Rattus norvegicus Astn2 – Astrotactin 2

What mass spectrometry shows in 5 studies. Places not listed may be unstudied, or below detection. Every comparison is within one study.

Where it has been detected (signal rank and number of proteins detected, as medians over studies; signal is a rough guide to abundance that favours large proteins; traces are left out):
- frontal cortex: no. 3500 of 6700 (1 study)
- hippocampus: no. 4200 of 8500 (2 studies, 3900 to 4500)
- neurointermediate lobe of pituitary: no. 4600 of 7400 (2 studies, 4300 to 5000)